Title: LOC100156325 Serpin domain-containing protein in Sus scrofa [A0A287BH21]

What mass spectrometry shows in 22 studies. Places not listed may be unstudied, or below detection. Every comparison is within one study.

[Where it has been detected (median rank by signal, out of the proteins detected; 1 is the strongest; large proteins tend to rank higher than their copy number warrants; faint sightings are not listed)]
• lung  #14 of 4600 (1 study)
• blood serum  #20 of 320 (1 study)
• cerebrospinal fluid  #33 of 740 (1 study)
• lung  #160 of 6100 (1 study)
• lung upper lobe  #130 of 2900 (1 study)
• lung lower lobe  #190 of 3200 (1 study)
• pituitary gland  #270 of 6400 (1 study)
• breast  #200 of 2200 (1 study)
• jejunum (Sus scrofa domesticus with Porcine epidemic diarrhea virus)  #240 of 1300 (1 study)
• heart left ventricle  #460 of 3500 (1 study)
• ileal contents  #130 of 270 (1 study)
• heart  #430 of 1400 (1 study)
• liver  #770 of 3700 (2 studies, 590 to 950)
• heart  #690 of 2400 (1 study)
• kidney  #1100 of 3300 (1 study)
• caudate nucleus  #1500 of 5100 (1 study)
• jejunum  #890 of 1300 (1 study)
• artery  #1100 of 2100 (1 study)
• endometrium  #1900 of 5100 (1 study)
• fermented sausage (Sus scrofa with Lactococcus lactis)  #1300 of 1900 (1 study)
• pancreas  #2400 of 6000 (1 study)
• anterior pituitary cells  #3700 of 6400 (1 study)

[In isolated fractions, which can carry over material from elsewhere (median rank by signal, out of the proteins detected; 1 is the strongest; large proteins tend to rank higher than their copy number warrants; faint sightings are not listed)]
• blood plasma, depleted of abundant proteins  #12 of 1100 (1 study)

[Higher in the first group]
• meningitis caused by Streptococcus suis vs healthy — blood serum of weaned male Large White piglets — 1.6x (n=10)
• PEDV infection vs uninfected control — jejunum of 7-day-old piglets — 7.9x (n=7)
• born to hyperglycemic mothers vs born to normoglycemic mothers — liver of 3-day-old wild-type piglets — 1.5x (n=9)
• storage at 10 C for 72 hours vs fresh — exudate from pork longissimus lumborum muscle, peptides below 10 kDa — 3.6x (n=3)

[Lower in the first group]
• storage at -2 C for 25 days vs fresh — exudate from pork longissimus lumborum muscle, peptides below 10 kDa — quantified only in fresh (n=3)
• storage at 4 C for 15 days vs fresh — exudate from pork longissimus lumborum muscle, peptides below 10 kDa — quantified only in fresh (n=3)